ALG11, GDP-Man:Man(3)GlcNAc(2)-PP-Dol alpha-1,2-mannosyltransferase, Arabidopsis thaliana

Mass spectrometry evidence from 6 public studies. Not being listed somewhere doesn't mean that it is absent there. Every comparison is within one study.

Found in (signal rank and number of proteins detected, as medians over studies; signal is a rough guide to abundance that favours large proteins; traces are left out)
- root; #2100 of 6200 (2 studies, 1200 to 3000)
- cell suspension culture; #3100 of 4800 (1 study)
- seed; #4200 of 7800 (1 study)

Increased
- Cvi-0 vs Col-0, imbibed seeds, monosomal fraction — seeds of Arabidopsis thaliana accession Cvi-0 vs seeds of Arabidopsis thaliana accession Col-0 — 3.2x (n=3)

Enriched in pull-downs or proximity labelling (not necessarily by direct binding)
- CASP1-TurboID vs plasma membrane TurboID (SYP122) — streptavidin pull-downs from roots of Arabidopsis thaliana seedlings fed biotin — quantified only in CASP1-TurboID (n=3)